Band 4.1-like protein 5 (Epb41l5), Rattus norvegicus

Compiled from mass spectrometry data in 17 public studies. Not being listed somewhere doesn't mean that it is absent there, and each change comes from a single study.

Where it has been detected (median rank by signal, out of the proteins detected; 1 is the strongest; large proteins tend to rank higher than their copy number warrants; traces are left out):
- glomerulus — no. 2100 of 6200 (1 study)
- spinal cord — no. 2300 of 5700 (2 studies, 1800 to 2700)
- lung — no. 2300 of 5100 (3 studies, 1500 to 3000)
- kidney tubules — no. 2800 of 5900 (1 study)
- liver — no. 2200 of 3700 (5 studies, 1900 to 3300)
- kidney — no. 3400 of 7300 (3 studies, 1200 to 3900)
- heart primordium — no. 3500 of 7200 (1 study)
- neurointermediate lobe of pituitary — no. 3900 of 7800 (1 study)
- hippocampus — no. 4200 of 8000 (3 studies, 3000 to 4400)
- primitive heart tube — no. 4100 of 7100 (1 study)